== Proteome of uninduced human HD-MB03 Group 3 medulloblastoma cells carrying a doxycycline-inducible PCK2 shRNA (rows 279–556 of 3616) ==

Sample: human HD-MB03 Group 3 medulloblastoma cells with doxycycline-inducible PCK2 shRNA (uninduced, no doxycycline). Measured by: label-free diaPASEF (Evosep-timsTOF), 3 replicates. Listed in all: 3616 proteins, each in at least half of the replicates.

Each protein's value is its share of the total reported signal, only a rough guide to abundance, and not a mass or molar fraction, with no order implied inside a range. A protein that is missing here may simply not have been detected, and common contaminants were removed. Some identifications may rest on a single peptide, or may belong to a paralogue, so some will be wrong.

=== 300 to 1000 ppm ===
{"symbol": "ABCE1", "protein_id": "P61221", "description": "ATP-binding cassette sub-family E member 1"}
{"symbol": "ACP1", "protein_id": "P24666", "description": "Low molecular weight phosphotyrosine protein phosphatase"}
{"symbol": "ACTL6A", "protein_id": "O96019", "description": "Actin-like protein 6A"}
{"symbol": "ACTR3", "protein_id": "P61158", "description": "Actin-related protein 3"}
{"symbol": "ADH5", "protein_id": "P11766", "description": "Alcohol dehydrogenase class-3"}
{"symbol": "AHNAK", "protein_id": "Q09666", "description": "Neuroblast differentiation-associated protein AHNAK"}
{"symbol": "AIMP2", "protein_id": "Q13155", "description": "Aminoacyl tRNA synthase complex-interacting multifunctional protein 2"}
{"symbol": "AKR1B1", "protein_id": "P15121", "description": "Aldo-keto reductase family 1 member B1"}
{"symbol": "AKR1E2", "protein_id": "Q96JD6", "description": "1,5-anhydro-D-fructose reductase"}
{"symbol": "ALDH18A1", "protein_id": "P54886", "description": "Delta-1-pyrroline-5-carboxylate synthase"}
{"symbol": "ALDH2", "protein_id": "P05091", "description": "Aldehyde dehydrogenase, mitochondrial"}
{"symbol": "ALYREF", "protein_id": "Q86V81", "description": "THO complex subunit 4"}
{"symbol": "ANP32E", "protein_id": "Q9BTT0", "description": "Acidic leucine-rich nuclear phosphoprotein 32 family member E"}
{"symbol": "API5", "protein_id": "Q9BZZ5", "description": "Apoptosis inhibitor 5"}
{"symbol": "ARF6", "protein_id": "P62330", "description": "ADP-ribosylation factor 6"}
{"symbol": "ASIC2", "protein_id": "Q16515", "description": "Acid-sensing ion channel 2"}
{"symbol": "ATAD3B", "protein_id": "Q5T9A4", "description": "ATPase family AAA domain-containing protein 3B"}
{"symbol": "ATIC", "protein_id": "P31939", "description": "Bifunctional purine biosynthesis protein ATIC"}
{"symbol": "ATOX1", "protein_id": "O00244", "description": "Copper transport protein ATOX1"}
{"symbol": "ATP1A1", "protein_id": "P05023", "description": "Sodium/potassium-transporting ATPase subunit alpha-1"}
{"symbol": "ATP2A2", "protein_id": "P16615", "description": "Sarcoplasmic/endoplasmic reticulum calcium ATPase 2"}
{"symbol": "ATP5F1D", "protein_id": "P30049", "description": "ATP synthase F(1) complex subunit delta, mitochondrial"}
{"symbol": "ATP5MG", "protein_id": "O75964", "description": "ATP synthase F(0) complex subunit g, mitochondrial"}
{"symbol": "ATP5PB", "protein_id": "P24539", "description": "ATP synthase peripheral stalk subunit b, mitochondrial"}
{"symbol": "ATP5PO", "protein_id": "P48047", "description": "ATP synthase peripheral stalk subunit OSCP, mitochondrial"}
{"symbol": "BASP1", "protein_id": "P80723", "description": "Brain acid soluble protein 1"}
{"symbol": "BLTP3A", "protein_id": "Q6BDS2", "description": "Bridge-like lipid transfer protein family member 3A"}
{"symbol": "BOLA2", "protein_id": "Q9H3K6", "description": "BolA-like protein 2"}
{"symbol": "BSG", "protein_id": "P35613", "description": "Basigin"}
{"symbol": "BZW2", "protein_id": "Q9Y6E2", "description": "eIF5-mimic protein 1"}
{"symbol": "CAD", "protein_id": "P27708", "description": "Multifunctional protein CAD"}
{"symbol": "CALM1/CALM2/CALM3", "protein_id": "P0DP23", "description": "Calmodulin-1"}
{"symbol": "CAMK2D", "protein_id": "Q13557", "description": "Calcium/calmodulin-dependent protein kinase type II subunit delta"}
{"symbol": "CAND1", "protein_id": "Q86VP6", "description": "Cullin-associated NEDD8-dissociated protein 1"}
{"symbol": "CAP1", "protein_id": "Q01518", "description": "Adenylyl cyclase-associated protein 1"}
{"symbol": "CAPZA2", "protein_id": "P47755", "description": "F-actin-capping protein subunit alpha-2"}
{"symbol": "CBX3", "protein_id": "Q13185", "description": "Chromobox protein homolog 3"}
{"symbol": "CCDC47", "protein_id": "Q96A33", "description": "PAT complex subunit CCDC47"}
{"symbol": "CCP110", "protein_id": "O43303", "description": "Centriolar coiled-coil protein of 110 kDa"}
{"symbol": "CCT2", "protein_id": "P78371", "description": "T-complex protein 1 subunit beta"}
{"symbol": "CCT7", "protein_id": "Q99832", "description": "T-complex protein 1 subunit eta"}
{"symbol": "CDK1", "protein_id": "P06493", "description": "Cyclin-dependent kinase 1"}
{"symbol": "CEP112", "protein_id": "Q8N8E3", "description": "Centrosomal protein of 112 kDa"}
{"symbol": "CHCHD2", "protein_id": "Q9Y6H1", "description": "Coiled-coil-helix-coiled-coil-helix domain-containing protein 2"}
{"symbol": "CKMT1A", "protein_id": "P12532", "description": "Creatine kinase U-type, mitochondrial"}
{"symbol": "CLTA", "protein_id": "P09496", "description": "Clathrin light chain A"}
{"symbol": "CNPY2", "protein_id": "Q9Y2B0", "description": "Protein canopy homolog 2"}
{"symbol": "CRABP2", "protein_id": "P29373", "description": "Cellular retinoic acid-binding protein 2"}
{"symbol": "CSDE1", "protein_id": "O75534", "description": "Cold shock domain-containing protein E1"}
{"symbol": "CSE1L", "protein_id": "P55060", "description": "Exportin-2"}
{"symbol": "DARS1", "protein_id": "P14868", "description": "Aspartate--tRNA ligase, cytoplasmic"}
{"symbol": "DDAH1", "protein_id": "O94760", "description": "N(G),N(G)-dimethylarginine dimethylaminohydrolase 1"}
{"symbol": "DDB1", "protein_id": "Q16531", "description": "DNA damage-binding protein 1"}
{"symbol": "DDX1", "protein_id": "Q92499", "description": "ATP-dependent RNA helicase DDX1"}
{"symbol": "DDX18", "protein_id": "Q9NVP1", "description": "ATP-dependent RNA helicase DDX18"}
{"symbol": "DDX5", "protein_id": "P17844", "description": "Probable ATP-dependent RNA helicase DDX5"}
{"symbol": "DHX30", "protein_id": "Q7L2E3", "description": "ATP-dependent RNA helicase DHX30"}
{"symbol": "DNAJB1", "protein_id": "P25685", "description": "DnaJ homolog subfamily B member 1"}
{"symbol": "DNM2", "protein_id": "P50570", "description": "Dynamin-2"}
{"symbol": "DOCK7", "protein_id": "Q96N67", "description": "Dedicator of cytokinesis protein 7"}
{"symbol": "DPY30", "protein_id": "Q9C005", "description": "Protein dpy-30 homolog"}
{"symbol": "EEF1D", "protein_id": "P29692", "description": "Elongation factor 1-delta"}
{"symbol": "EEF1E1", "protein_id": "O43324", "description": "Eukaryotic translation elongation factor 1 epsilon-1"}
{"symbol": "EFTUD2", "protein_id": "Q15029", "description": "116 kDa U5 small nuclear ribonucleoprotein component"}
{"symbol": "EIF1AY", "protein_id": "O14602", "description": "Eukaryotic translation initiation factor 1A, Y-chromosomal"}
{"symbol": "EIF2S1", "protein_id": "P05198", "description": "Eukaryotic translation initiation factor 2 subunit 1"}
{"symbol": "EIF2S2", "protein_id": "P20042", "description": "Eukaryotic translation initiation factor 2 subunit 2"}
{"symbol": "EIF3B", "protein_id": "P55884", "description": "Eukaryotic translation initiation factor 3 subunit B"}
{"symbol": "EIF3C", "protein_id": "Q99613", "description": "Eukaryotic translation initiation factor 3 subunit C"}
{"symbol": "EIF3H", "protein_id": "O15372", "description": "Eukaryotic translation initiation factor 3 subunit H"}
{"symbol": "EIF3K", "protein_id": "Q9UBQ5", "description": "Eukaryotic translation initiation factor 3 subunit K"}
{"symbol": "EIF4G1", "protein_id": "Q04637", "description": "Eukaryotic translation initiation factor 4 gamma 1"}
{"symbol": "EIF4H", "protein_id": "Q15056", "description": "Eukaryotic translation initiation factor 4H"}
{"symbol": "EIF5A", "protein_id": "P63241", "description": "Eukaryotic translation initiation factor 5A-1"}
{"symbol": "EIF5B", "protein_id": "O60841", "description": "Eukaryotic translation initiation factor 5B"}
{"symbol": "EIF6", "protein_id": "P56537", "description": "Eukaryotic translation initiation factor 6"}
{"symbol": "ENAH", "protein_id": "Q8N8S7", "description": "Protein enabled homolog"}
{"symbol": "EPRS1", "protein_id": "P07814", "description": "Bifunctional glutamate/proline--tRNA ligase"}
{"symbol": "ESD", "protein_id": "P10768", "description": "S-formylglutathione hydrolase"}
{"symbol": "ETFB", "protein_id": "P38117", "description": "Electron transfer flavoprotein subunit beta"}
{"symbol": "FAM120A", "protein_id": "Q9NZB2", "description": "Constitutive coactivator of PPAR-gamma-like protein 1"}
{"symbol": "FAM171A2", "protein_id": "A8MVW0", "description": "Protein FAM171A2"}
{"symbol": "FBL", "protein_id": "P22087", "description": "rRNA 2'-O-methyltransferase fibrillarin"}
{"symbol": "FDPS", "protein_id": "P14324", "description": "Farnesyl pyrophosphate synthase"}
{"symbol": "FH", "protein_id": "P07954", "description": "Fumarate hydratase, mitochondrial"}
{"symbol": "FKBP4", "protein_id": "Q02790", "description": "Peptidyl-prolyl cis-trans isomerase FKBP4"}
{"symbol": "FKBP5", "protein_id": "Q13451", "description": "Peptidyl-prolyl cis-trans isomerase FKBP5"}
{"symbol": "FLNB", "protein_id": "O75369", "description": "Filamin-B"}
{"symbol": "FUBP1", "protein_id": "Q96AE4", "description": "Far upstream element-binding protein 1"}
{"symbol": "FUS", "protein_id": "P35637", "description": "RNA-binding protein FUS"}
{"symbol": "G3BP1", "protein_id": "Q13283", "description": "Ras GTPase-activating protein-binding protein 1"}
{"symbol": "GAR1", "protein_id": "Q9NY12", "description": "H/ACA ribonucleoprotein complex subunit 1"}
{"symbol": "GARS1", "protein_id": "P41250", "description": "Glycine--tRNA ligase"}
{"symbol": "GART", "protein_id": "P22102", "description": "Trifunctional purine biosynthetic protein adenosine-3"}
{"symbol": "GCSH", "protein_id": "P23434", "description": "Glycine cleavage system H protein, mitochondrial"}
{"symbol": "GET3", "protein_id": "O43681", "description": "ATPase GET3"}
{"symbol": "GLO1", "protein_id": "Q04760", "description": "Lactoylglutathione lyase"}
{"symbol": "GLRX3", "protein_id": "O76003", "description": "Glutaredoxin-3"}
{"symbol": "GNL3", "protein_id": "Q9BVP2", "description": "Guanine nucleotide-binding protein-like 3"}
{"symbol": "GPI", "protein_id": "P06744", "description": "Glucose-6-phosphate isomerase"}
{"symbol": "GRSF1", "protein_id": "Q12849", "description": "G-rich sequence factor 1"}
{"symbol": "GSR", "protein_id": "P00390", "description": "Glutathione reductase, mitochondrial"}
{"symbol": "GSTO1", "protein_id": "P78417", "description": "Glutathione S-transferase omega-1"}
{"symbol": "GTF2I", "protein_id": "P78347", "description": "General transcription factor II-I"}
{"symbol": "H1-10", "protein_id": "Q92522", "description": "Histone H1.10"}
{"symbol": "HADHA", "protein_id": "P40939", "description": "Trifunctional enzyme subunit alpha, mitochondrial"}
{"symbol": "HK1", "protein_id": "P19367", "description": "Hexokinase-1"}
{"symbol": "HMGB2", "protein_id": "P26583", "description": "High mobility group protein B2"}
{"symbol": "HMGB3", "protein_id": "O15347", "description": "High mobility group protein B3"}
{"symbol": "HMGN1", "protein_id": "P05114", "description": "Non-histone chromosomal protein HMG-14"}
{"symbol": "HMOX1", "protein_id": "P09601", "description": "Heme oxygenase 1"}
{"symbol": "HNRNPA0", "protein_id": "Q13151", "description": "Heterogeneous nuclear ribonucleoprotein A0"}
{"symbol": "HNRNPA3", "protein_id": "P51991", "description": "Heterogeneous nuclear ribonucleoprotein A3"}
{"symbol": "HNRNPAB", "protein_id": "Q99729", "description": "Heterogeneous nuclear ribonucleoprotein A/B"}
{"symbol": "HNRNPUL2", "protein_id": "Q1KMD3", "description": "Heterogeneous nuclear ribonucleoprotein U-like protein 2"}
{"symbol": "HPDL", "protein_id": "Q96IR7", "description": "4-hydroxyphenylpyruvate dioxygenase-like protein"}
{"symbol": "HSPA4", "protein_id": "P34932", "description": "Heat shock 70 kDa protein 4"}
{"symbol": "ILF3", "protein_id": "Q12906", "description": "Interleukin enhancer-binding factor 3"}
{"symbol": "IPO7", "protein_id": "O95373", "description": "Importin-7"}
{"symbol": "IRAK2", "protein_id": "O43187", "description": "Interleukin-1 receptor-associated kinase-like 2"}
{"symbol": "KCTD12", "protein_id": "Q96CX2", "description": "BTB/POZ domain-containing protein KCTD12"}
{"symbol": "KHDRBS1", "protein_id": "Q07666", "description": "KH domain-containing, RNA-binding, signal transduction-associated protein 1"}
{"symbol": "KHSRP", "protein_id": "Q92945", "description": "Far upstream element-binding protein 2"}
{"symbol": "KIF3B", "protein_id": "O15066", "description": "Kinesin-like protein KIF3B"}
{"symbol": "KPNA2", "protein_id": "P52292", "description": "Importin subunit alpha-1"}
{"symbol": "KPNB1", "protein_id": "Q14974", "description": "Importin subunit beta-1"}
{"symbol": "KTN1", "protein_id": "Q86UP2", "description": "Kinectin"}
{"symbol": "LAMP2", "protein_id": "P13473", "description": "Lysosome-associated membrane glycoprotein 2"}
{"symbol": "LAP3", "protein_id": "P28838", "description": "Cytosol aminopeptidase"}
{"symbol": "LARS1", "protein_id": "Q9P2J5", "description": "Leucine--tRNA ligase, cytoplasmic"}
{"symbol": "LBR", "protein_id": "Q14739", "description": "Delta(14)-sterol reductase LBR"}
{"symbol": "LRRC47", "protein_id": "Q8N1G4", "description": "Leucine-rich repeat-containing protein 47"}
{"symbol": "LRRC59", "protein_id": "Q96AG4", "description": "Leucine-rich repeat-containing protein 59"}
{"symbol": "LTA4H", "protein_id": "P09960", "description": "Leukotriene A-4 hydrolase"}
{"symbol": "MAGOH/MAGOHB", "protein_id": "P61326", "description": "Protein mago nashi homolog"}
{"symbol": "MAP1B", "protein_id": "P46821", "description": "Microtubule-associated protein 1B"}
{"symbol": "MAPRE1", "protein_id": "Q15691", "description": "Microtubule-associated protein RP/EB family member 1"}
{"symbol": "MAT2A", "protein_id": "P31153", "description": "S-adenosylmethionine synthase isoform type-2"}
{"symbol": "MAT2B", "protein_id": "Q9NZL9", "description": "Methionine adenosyltransferase 2 subunit beta"}
{"symbol": "MCTS1", "protein_id": "Q9ULC4", "description": "Malignant T-cell-amplified sequence 1"}
{"symbol": "MGST1", "protein_id": "P10620", "description": "Microsomal glutathione S-transferase 1"}
{"symbol": "MYH9", "protein_id": "P35579", "description": "Myosin-9"}
{"symbol": "NAA15", "protein_id": "Q9BXJ9", "description": "N-alpha-acetyltransferase 15, NatA auxiliary subunit"}
{"symbol": "NACA", "protein_id": "E9PAV3", "description": "Nascent polypeptide-associated complex subunit alpha, muscle-specific form"}
{"symbol": "NARS1", "protein_id": "O43776", "description": "Asparagine--tRNA ligase, cytoplasmic"}
{"symbol": "NASP", "protein_id": "P49321", "description": "Nuclear autoantigenic sperm protein"}
{"symbol": "NDUFS1", "protein_id": "P28331", "description": "NADH-ubiquinone oxidoreductase 75 kDa subunit, mitochondrial"}
{"symbol": "NDUFS8", "protein_id": "O00217", "description": "NADH dehydrogenase [ubiquinone] iron-sulfur protein 8, mitochondrial"}
{"symbol": "NMT1", "protein_id": "P30419", "description": "Glycylpeptide N-tetradecanoyltransferase 1"}
{"symbol": "NOLC1", "protein_id": "Q14978", "description": "Nucleolar and coiled-body phosphoprotein 1"}
{"symbol": "NPEPPS", "protein_id": "P55786", "description": "Puromycin-sensitive aminopeptidase"}
{"symbol": "NPM3", "protein_id": "O75607", "description": "Nucleoplasmin-3"}
{"symbol": "NUDT5", "protein_id": "Q9UKK9", "description": "ADP-sugar pyrophosphatase"}
{"symbol": "OLA1", "protein_id": "Q9NTK5", "description": "Obg-like ATPase 1"}
{"symbol": "OSBP2", "protein_id": "Q969R2", "description": "Oxysterol-binding protein 2"}
{"symbol": "PABPC4", "protein_id": "Q13310", "description": "Polyadenylate-binding protein 4"}
{"symbol": "PAPSS1", "protein_id": "O43252", "description": "Bifunctional 3'-phosphoadenosine 5'-phosphosulfate synthase 1"}
{"symbol": "PAPSS2", "protein_id": "O95340", "description": "Bifunctional 3'-phosphoadenosine 5'-phosphosulfate synthase 2"}
{"symbol": "PCBP4", "protein_id": "P57723", "description": "Poly(rC)-binding protein 4"}
{"symbol": "PCNA", "protein_id": "P12004", "description": "Proliferating cell nuclear antigen"}
{"symbol": "PDCD4", "protein_id": "Q53EL6", "description": "Programmed cell death protein 4"}
{"symbol": "PDHA1", "protein_id": "P08559", "description": "Pyruvate dehydrogenase E1 component subunit alpha, somatic form, mitochondrial"}
{"symbol": "PDIA6", "protein_id": "Q15084", "description": "Protein disulfide-isomerase A6"}
{"symbol": "PDLIM1", "protein_id": "O00151", "description": "PDZ and LIM domain protein 1"}
{"symbol": "PGAM5", "protein_id": "Q96HS1", "description": "Serine/threonine-protein phosphatase PGAM5, mitochondrial"}
{"symbol": "PHF14", "protein_id": "O94880", "description": "PHD finger protein 14"}
{"symbol": "PITPNM1", "protein_id": "O00562", "description": "Membrane-associated phosphatidylinositol transfer protein 1"}
{"symbol": "PLIN3", "protein_id": "O60664", "description": "Perilipin-3"}
{"symbol": "PLPPR4", "protein_id": "Q7Z2D5", "description": "Phospholipid phosphatase-related protein type 4"}
{"symbol": "POR", "protein_id": "P16435", "description": "NADPH--cytochrome P450 reductase"}
{"symbol": "PPIF", "protein_id": "P30405", "description": "Peptidyl-prolyl cis-trans isomerase F, mitochondrial"}
{"symbol": "PPP1CA", "protein_id": "P62136", "description": "Serine/threonine-protein phosphatase PP1-alpha catalytic subunit"}
{"symbol": "PRDX2", "protein_id": "P32119", "description": "Peroxiredoxin-2"}
{"symbol": "PRDX3", "protein_id": "P30048", "description": "Thioredoxin-dependent peroxide reductase, mitochondrial"}
{"symbol": "PRMT1", "protein_id": "Q99873", "description": "Protein arginine N-methyltransferase 1"}
{"symbol": "PRMT5", "protein_id": "O14744", "description": "Protein arginine N-methyltransferase 5"}
{"symbol": "PRPF19", "protein_id": "Q9UMS4", "description": "Pre-mRNA-processing factor 19"}
{"symbol": "PSIP1", "protein_id": "O75475", "description": "PC4 and SFRS1-interacting protein"}
{"symbol": "PSMA1", "protein_id": "P25786", "description": "Proteasome subunit alpha type-1"}
{"symbol": "PSMA3", "protein_id": "P25788", "description": "Proteasome subunit alpha type-3"}
{"symbol": "PSMB7", "protein_id": "Q99436", "description": "Proteasome subunit beta type-7"}
{"symbol": "PSMC1", "protein_id": "P62191", "description": "26S proteasome regulatory subunit 4"}
{"symbol": "PSMC4", "protein_id": "P43686", "description": "26S proteasome regulatory subunit 6B"}
{"symbol": "PSPC1", "protein_id": "Q8WXF1", "description": "Paraspeckle component 1"}
{"symbol": "PTMA", "protein_id": "P06454", "description": "Prothymosin alpha"}
{"symbol": "PYCR1", "protein_id": "P32322", "description": "Pyrroline-5-carboxylate reductase 1, mitochondrial"}
{"symbol": "QPRT", "protein_id": "Q15274", "description": "Nicotinate-nucleotide pyrophosphorylase [carboxylating]"}
{"symbol": "RAB14", "protein_id": "P61106", "description": "Ras-related protein Rab-14"}
{"symbol": "RAB7A", "protein_id": "P51149", "description": "Ras-related protein Rab-7a"}
{"symbol": "RAD23B", "protein_id": "P54727", "description": "UV excision repair protein RAD23 homolog B"}
{"symbol": "RANBP1", "protein_id": "P43487", "description": "Ran-specific GTPase-activating protein"}
{"symbol": "RBBP7", "protein_id": "Q16576", "description": "Histone-binding protein RBBP7"}
{"symbol": "RBM39", "protein_id": "Q14498", "description": "RNA-binding protein 39"}
{"symbol": "RBM4", "protein_id": "Q9BWF3", "description": "RNA-binding protein 4"}
{"symbol": "RBM8A", "protein_id": "Q9Y5S9", "description": "RNA-binding protein 8A"}
{"symbol": "RCC1", "protein_id": "P18754", "description": "Regulator of chromosome condensation"}
{"symbol": "RCC2", "protein_id": "Q9P258", "description": "Protein RCC2"}
{"symbol": "RCN1", "protein_id": "Q15293", "description": "Reticulocalbin-1"}
{"symbol": "RNH1", "protein_id": "P13489", "description": "Ribonuclease inhibitor"}
{"symbol": "RPA1", "protein_id": "P27694", "description": "Replication protein A 70 kDa DNA-binding subunit"}
{"symbol": "RPL10A", "protein_id": "P62906", "description": "Large ribosomal subunit protein uL1"}
{"symbol": "RPL18", "protein_id": "Q07020", "description": "Large ribosomal subunit protein eL18"}
{"symbol": "RPL27", "protein_id": "P61353", "description": "Large ribosomal subunit protein eL27"}
{"symbol": "RPL35A", "protein_id": "P18077", "description": "Large ribosomal subunit protein eL33"}
{"symbol": "RPL7A", "protein_id": "P62424", "description": "Large ribosomal subunit protein eL8"}
{"symbol": "RPL9", "protein_id": "P32969", "description": "Large ribosomal subunit protein uL6"}
{"symbol": "RPN1", "protein_id": "P04843", "description": "Dolichyl-diphosphooligosaccharide--protein glycosyltransferase subunit 1"}
{"symbol": "RPS17", "protein_id": "P08708", "description": "Small ribosomal subunit protein eS17"}
{"symbol": "RPS2", "protein_id": "P15880", "description": "Small ribosomal subunit protein uS5"}
{"symbol": "RPS21", "protein_id": "P63220", "description": "Small ribosomal subunit protein eS21"}
{"symbol": "RPS27", "protein_id": "P42677", "description": "Small ribosomal subunit protein eS27"}
{"symbol": "RPS28", "protein_id": "P62857", "description": "Small ribosomal subunit protein eS28"}
{"symbol": "RUVBL1", "protein_id": "Q9Y265", "description": "RuvB-like 1"}
{"symbol": "RUVBL2", "protein_id": "Q9Y230", "description": "RuvB-like 2"}
{"symbol": "SAR1A", "protein_id": "Q9NR31", "description": "Small COPII coat GTPase SAR1A"}
{"symbol": "SARNP", "protein_id": "P82979", "description": "SAP domain-containing ribonucleoprotein"}
{"symbol": "SCARB2", "protein_id": "Q14108", "description": "Lysosome membrane protein 2"}
{"symbol": "SDHB", "protein_id": "P21912", "description": "Succinate dehydrogenase [ubiquinone] iron-sulfur subunit, mitochondrial"}
{"symbol": "SEC63", "protein_id": "Q9UGP8", "description": "Translocation protein SEC63 homolog"}
{"symbol": "SF3B1", "protein_id": "O75533", "description": "Splicing factor 3B subunit 1"}
{"symbol": "SF3B2", "protein_id": "Q13435", "description": "Splicing factor 3B subunit 2"}
{"symbol": "SF3B3", "protein_id": "Q15393", "description": "Splicing factor 3B subunit 3"}
{"symbol": "SLC25A3", "protein_id": "Q00325", "description": "Solute carrier family 25 member 3"}
{"symbol": "SLC25A5", "protein_id": "P05141", "description": "ADP/ATP translocase 2"}
{"symbol": "SLC3A2", "protein_id": "P08195", "description": "Amino acid transporter heavy chain SLC3A2"}
{"symbol": "SLIRP", "protein_id": "Q9GZT3", "description": "SRA stem-loop-interacting RNA-binding protein, mitochondrial"}
{"symbol": "SMAD2", "protein_id": "Q15796", "description": "Mothers against decapentaplegic homolog 2"}
{"symbol": "SMARCC1", "protein_id": "Q92922", "description": "SWI/SNF complex subunit SMARCC1"}
{"symbol": "SMS", "protein_id": "P52788", "description": "Spermine synthase"}
{"symbol": "SNRPA", "protein_id": "P09012", "description": "U1 small nuclear ribonucleoprotein A"}
{"symbol": "SNRPA1", "protein_id": "P09661", "description": "U2 small nuclear ribonucleoprotein A'"}
{"symbol": "SNRPD2", "protein_id": "P62316", "description": "Small nuclear ribonucleoprotein Sm D2"}
{"symbol": "SNRPF", "protein_id": "P62306", "description": "Small nuclear ribonucleoprotein F"}
{"symbol": "SNRPGP15/SNRPG", "protein_id": "A8MWD9", "description": "Putative small nuclear ribonucleoprotein G-like protein 15"}
{"symbol": "SRP9", "protein_id": "P49458", "description": "Signal recognition particle 9 kDa protein"}
{"symbol": "SRSF3", "protein_id": "P84103", "description": "Serine/arginine-rich splicing factor 3"}
{"symbol": "SRSF7", "protein_id": "Q16629", "description": "Serine/arginine-rich splicing factor 7"}
{"symbol": "SRSF9", "protein_id": "Q13242", "description": "Serine/arginine-rich splicing factor 9"}
{"symbol": "SSB", "protein_id": "P05455", "description": "Lupus La protein"}
{"symbol": "SSR1", "protein_id": "P43307", "description": "Translocon-associated protein subunit alpha"}
{"symbol": "SSRP1", "protein_id": "Q08945", "description": "FACT complex subunit SSRP1"}
{"symbol": "STK26", "protein_id": "Q9P289", "description": "Serine/threonine-protein kinase 26"}
{"symbol": "SUMO2", "protein_id": "P61956", "description": "Small ubiquitin-related modifier 2"}
{"symbol": "SUPT16H", "protein_id": "Q9Y5B9", "description": "FACT complex subunit SPT16"}
{"symbol": "SYNCRIP", "protein_id": "O60506", "description": "Heterogeneous nuclear ribonucleoprotein Q"}
{"symbol": "TALDO1", "protein_id": "P37837", "description": "Transaldolase"}
{"symbol": "TBCA", "protein_id": "O75347", "description": "Tubulin-specific chaperone A"}
{"symbol": "TCERG1", "protein_id": "O14776", "description": "Transcription elongation regulator 1"}
{"symbol": "TCP1", "protein_id": "P17987", "description": "T-complex protein 1 subunit alpha"}
{"symbol": "THRAP3", "protein_id": "Q9Y2W1", "description": "Thyroid hormone receptor-associated protein 3"}
{"symbol": "TMA7", "protein_id": "Q9Y2S6", "description": "Translation machinery-associated protein 7"}
{"symbol": "TMEM33", "protein_id": "P57088", "description": "Transmembrane protein 33"}
{"symbol": "TOMM34", "protein_id": "Q15785", "description": "Mitochondrial import receptor subunit TOM34"}
{"symbol": "TOP2A", "protein_id": "P11388", "description": "DNA topoisomerase 2-alpha"}
{"symbol": "TPM1", "protein_id": "P09493", "description": "Tropomyosin alpha-1 chain"}
{"symbol": "TPM3", "protein_id": "P06753", "description": "Tropomyosin alpha-3 chain"}
{"symbol": "TRAP1", "protein_id": "Q12931", "description": "Heat shock protein 75 kDa, mitochondrial"}
{"symbol": "TRAPPC9", "protein_id": "Q96Q05", "description": "Trafficking protein particle complex subunit 9"}
{"symbol": "TRIM28", "protein_id": "Q13263", "description": "Transcription intermediary factor 1-beta"}
{"symbol": "TUFM", "protein_id": "P49411", "description": "Elongation factor Tu, mitochondrial"}
{"symbol": "U2AF1", "protein_id": "Q01081", "description": "Splicing factor U2AF 35 kDa subunit"}
{"symbol": "UBAP2L", "protein_id": "Q14157", "description": "Ubiquitin-associated protein 2-like"}
{"symbol": "UBE2D3", "protein_id": "P61077", "description": "Ubiquitin-conjugating enzyme E2 D3"}
{"symbol": "UBE2L3", "protein_id": "P68036", "description": "Ubiquitin-conjugating enzyme E2 L3"}
{"symbol": "UQCRB", "protein_id": "P14927", "description": "Cytochrome b-c1 complex subunit 7"}
{"symbol": "UROD", "protein_id": "P06132", "description": "Uroporphyrinogen decarboxylase"}
{"symbol": "VAPA", "protein_id": "Q9P0L0", "description": "Vesicle-associated membrane protein-associated protein A"}
{"symbol": "VARS1", "protein_id": "P26640", "description": "Valine--tRNA ligase"}
{"symbol": "VAV2", "protein_id": "P52735", "description": "Guanine nucleotide exchange factor VAV2"}
{"symbol": "VRK1", "protein_id": "Q99986", "description": "Serine/threonine-protein kinase VRK1"}
{"symbol": "WDR1", "protein_id": "O75083", "description": "WD repeat-containing protein 1"}
{"symbol": "WDR77", "protein_id": "Q9BQA1", "description": "Methylosome protein WDR77"}
{"symbol": "XRN2", "protein_id": "Q9H0D6", "description": "5'-3' exoribonuclease 2"}
{"symbol": "YARS1", "protein_id": "P54577", "description": "Tyrosine--tRNA ligase, cytoplasmic"}
{"symbol": "YWHAE", "protein_id": "P62258", "description": "14-3-3 protein epsilon"}
{"symbol": "YWHAG", "protein_id": "P61981", "description": "14-3-3 protein gamma"}
{"symbol": "YWHAQ", "protein_id": "P27348", "description": "14-3-3 protein theta"}
{"symbol": "ZNF777", "protein_id": "Q9ULD5", "description": "Zinc finger protein 777"}